ktn1 (Kinectin 1), Xenopus tropicalis

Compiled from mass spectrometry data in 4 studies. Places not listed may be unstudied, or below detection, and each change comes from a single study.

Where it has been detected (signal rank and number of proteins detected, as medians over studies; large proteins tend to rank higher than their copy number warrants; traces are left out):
  toe tip with claw — rank 99 of 2100 (1 study)
  stratum corneum — rank 110 of 290 (1 study)
  embryo — rank 430 of 1900 (1 study)
  toe tip — rank 520 of 2300 (1 study)
  back skin — rank 640 of 2100 (1 study)

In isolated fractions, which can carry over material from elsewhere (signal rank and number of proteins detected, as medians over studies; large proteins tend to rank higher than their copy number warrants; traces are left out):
  skin, stratum corneum — rank 310 of 1200 (1 study)

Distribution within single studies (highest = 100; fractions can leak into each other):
  toe tip with claw 100, toe tip 11, back skin 9

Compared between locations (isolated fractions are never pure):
  clawed inner toe tips vs back skin — Xenopus tropicalis — 11-fold higher (n=3)